Zfp42 Zinc finger protein 42, Mus musculus

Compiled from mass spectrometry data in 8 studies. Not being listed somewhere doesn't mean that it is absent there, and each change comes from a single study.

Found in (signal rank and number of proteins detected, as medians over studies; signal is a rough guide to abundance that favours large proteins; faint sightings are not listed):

  embryonic stem cells	rank 3100 of 5300 (6 studies, 2500 to 4600)

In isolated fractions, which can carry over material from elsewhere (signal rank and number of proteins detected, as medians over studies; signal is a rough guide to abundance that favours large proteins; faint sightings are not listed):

  embryonic stem cells, nucleus	rank 680 of 3100 (1 study)

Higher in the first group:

  46C mouse embryonic stem cells | 2i + LIF medium vs serum + LIF medium | 1.5-fold (n=2)

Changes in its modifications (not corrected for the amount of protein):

  S95 phosphorylation (P22227): mouse embryonic stem cells (E14TG2a) differentiated towards epiblast-like cells | 72 h of epiblast-like cell induction vs untreated | quantified only in 0 min (n=4)
  S98 phosphorylation (P22227): mouse embryonic stem cells (E14TG2a) differentiated towards epiblast-like cells | 72 h of epiblast-like cell induction vs untreated | quantified only in 0 min (n=4)